SEC31A – SEC31 homolog A, COPII coat complex component, Bos taurus

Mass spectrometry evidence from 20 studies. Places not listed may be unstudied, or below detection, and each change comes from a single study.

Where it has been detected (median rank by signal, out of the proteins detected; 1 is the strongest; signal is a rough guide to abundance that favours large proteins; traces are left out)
- kidney | rank 290 of 5200 (1 study)
- anterior pituitary | rank 320 of 3800 (1 study)
- submandibular gland | rank 310 of 3100 (1 study)
- rumen epithelium | rank 330 of 3000 (1 study)
- granulosa cells | rank 440 of 4100 (1 study)
- endometrial epithelial cells | rank 280 of 1700 (1 study)
- MDBK cells | rank 430 of 3100 (1 study)
- MDBK cells (Bos taurus with Caprine alphaherpesvirus 1) | rank 460 of 3100 (1 study)
- arcuate nucleus | rank 560 of 4300 (1 study)
- testis | rank 690 of 4400 (1 study)
- milk somatic cells | rank 420 of 1500 (1 study)
- myoblasts | rank 780 of 4800 (1 study)
- 4-6 cell embryo | rank 520 of 1600 (1 study)
- 8-12 cell embryo | rank 560 of 1600 (1 study)
- blastocyst | rank 680 of 2200 (2 studies, 530 to 830)
- oocytes | rank 520 of 840 (1 study)
- embryo | rank 800 of 1700 (1 study)
- peripheral blood lymphocytes | rank 890 of 1900 (1 study)
- cumulus cells | rank 1000 of 2100 (1 study)
- corpus luteum | rank 1000 of 1700 (1 study)

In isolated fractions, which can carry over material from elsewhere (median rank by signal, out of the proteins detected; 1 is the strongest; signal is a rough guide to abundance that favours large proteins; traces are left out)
- endometrium, decellularized extracellular matrix | rank 280 of 1900 (1 study)
- uterine fluid, extracellular vesicles | rank 230 of 1200 (1 study)
- oviduct, decellularized extracellular matrix | rank 460 of 2500 (1 study)
- ovarian cortex, decellularized extracellular matrix | rank 420 of 1900 (1 study)
- ovarian medulla, decellularized extracellular matrix | rank 660 of 2200 (1 study)

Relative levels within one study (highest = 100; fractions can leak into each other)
- endometrium decellularized extracellular matrix 100, ovarian cortex decellularized extracellular matrix 70, oviduct decellularized extracellular matrix 64, ovarian medulla decellularized extracellular matrix 37

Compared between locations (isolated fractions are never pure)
- Bos taurus decellularized extracellular matrix | endometrium vs oviduct | 1.6x higher (n=10)
- Bos taurus decellularized extracellular matrix | ovarian cortex vs ovarian medulla | 1.8x higher (n=10)